## TGGT1_238150 Transmembrane protein, Toxoplasma gondii

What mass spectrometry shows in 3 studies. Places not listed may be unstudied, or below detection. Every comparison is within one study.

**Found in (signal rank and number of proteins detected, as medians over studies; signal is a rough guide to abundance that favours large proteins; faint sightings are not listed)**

tachyzoites: rank 2000 of 4800 (2 studies, 1800 to 2200)

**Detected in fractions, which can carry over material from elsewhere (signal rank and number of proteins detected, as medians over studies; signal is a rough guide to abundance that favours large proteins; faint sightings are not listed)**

tachyzoites, ectosomes: rank 26 of 230 (1 study)
tachyzoites, exosomes: rank 43 of 320 (1 study)